## Trypanosoma cruzi RuvB-like helicase (C4B63_7g316)

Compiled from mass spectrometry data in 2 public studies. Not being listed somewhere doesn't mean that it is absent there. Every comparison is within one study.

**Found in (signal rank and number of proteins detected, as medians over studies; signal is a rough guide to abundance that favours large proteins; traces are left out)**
* cultured cells (Trypanosoma cruzi with Rattus norvegicus) [#160 of 3100 (1 study)]
* cultured cells [#170 of 3200 (1 study)]

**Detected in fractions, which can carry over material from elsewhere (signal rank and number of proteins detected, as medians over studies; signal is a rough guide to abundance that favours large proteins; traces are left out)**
* cultured cells, soluble fraction [#300 of 2000 (1 study)]

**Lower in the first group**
* Trypanosoma cruzi Sylvio X10 metacyclic trypomastigotes purified from culture vs Trypanosoma cruzi Sylvio X10 epimastigotes from axenic culture; metacyclic trypomastigotes vs epimastigotes: 1.4x (n=4)